IGF2R – Insulin like growth factor 2 receptor, Equus caballus

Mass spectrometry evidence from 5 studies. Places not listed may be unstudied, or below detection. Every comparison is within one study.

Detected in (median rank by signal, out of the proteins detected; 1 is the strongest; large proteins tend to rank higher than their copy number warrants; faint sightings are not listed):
• myofibroblasts: rank 450 of 3200 (1 study)
• seminal plasma: rank 230 of 550 (1 study)
• right atrium: rank 1800 of 4800 (1 study)
• left atrium: rank 1900 of 4500 (1 study)
• left ventricle: rank 1900 of 4500 (1 study)
• right ventricle: rank 2000 of 4600 (1 study)
• superficial digital flexor tendon: rank 2700 of 4600 (1 study)
• common digital extensor tendon: rank 2500 of 3800 (1 study)
• deep digital flexor tendon: rank 2700 of 3900 (1 study)

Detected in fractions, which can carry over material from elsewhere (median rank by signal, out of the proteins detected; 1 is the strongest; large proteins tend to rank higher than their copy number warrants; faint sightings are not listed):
• superficial digital flexor tendon, interfascicular matrix: rank 100 of 370 (1 study)